== mindy3 – Ubiquitin carboxyl-terminal hydrolase MINDY-3, Danio rerio [A0AUR5] ==

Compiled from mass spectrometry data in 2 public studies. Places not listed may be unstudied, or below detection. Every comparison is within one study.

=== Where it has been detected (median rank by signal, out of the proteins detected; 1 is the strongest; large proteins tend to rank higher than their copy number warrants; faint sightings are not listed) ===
• sperm — rank 1200 of 4700 (1 study)
• PAC2 cells — rank 3600 of 6400 (1 study)

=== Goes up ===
• day 28 (late stationary phase) vs day 4 (early exponential phase) [zebrafish PAC2 embryonic cell line cultured cells]: 2.1× (n=3)
• day 18 (early stationary phase) vs day 7 (mid-exponential phase) [zebrafish PAC2 embryonic cell line cultured cells]: 1.5× (n=3)